Homo sapiens FAM162B – Protein FAM162B

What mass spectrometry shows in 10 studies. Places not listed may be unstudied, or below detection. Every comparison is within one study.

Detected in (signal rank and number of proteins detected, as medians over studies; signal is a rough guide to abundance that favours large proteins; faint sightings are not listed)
• IMR-32 cells | no. 1100 of 3200 (1 study)
• IMR-90 cells | no. 2400 of 7500 (1 study)
• temporal artery | no. 2200 of 4200 (1 study)
• frontal cortex | no. 2500 of 4100 (1 study)
• paraganglioma | no. 2400 of 3500 (1 study)
• subcutaneous adipose tissue | no. 2700 of 3900 (1 study)

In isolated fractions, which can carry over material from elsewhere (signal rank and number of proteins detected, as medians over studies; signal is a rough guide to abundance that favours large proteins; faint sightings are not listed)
• neuroblastoma xenograft, plasma membrane | no. 670 of 4500 (1 study)

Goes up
• hypoxia (1% O2, 1 week) vs normoxia (21% O2) — human HEK293 wild-type cells — 1.7x (n=3)
• PHLDA1 silencing vs control shRNA — human IMR-32 neuroblastoma cells stably transduced with shRNA lentivirus — 1.6x (n=5)

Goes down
• cerebral amyloid angiopathy vs non-demented controls (Braak 0-3) — frontal cortex tissue homogenates from human donors — 1.5x (n=5)
• hydrogen peroxide (2 h, lysed 24 h later) vs untreated — proliferative early-passage human IMR90 lung fibroblasts — 1.6x (n=3)
• replicative senescent vs proliferative cells — human IMR90 lung fibroblasts — 1.5x (n=4)
• 2% DMSO vs N2B27 medium without DMSO — human naive pluripotent stem cells differentiated in 2D culture toward trophectoderm — 2.3x

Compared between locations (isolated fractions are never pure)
• isolated cerebral vessels vs bulk cortical tissue — cortical brain tissue of healthy adult humans — 6.5x higher (n=4)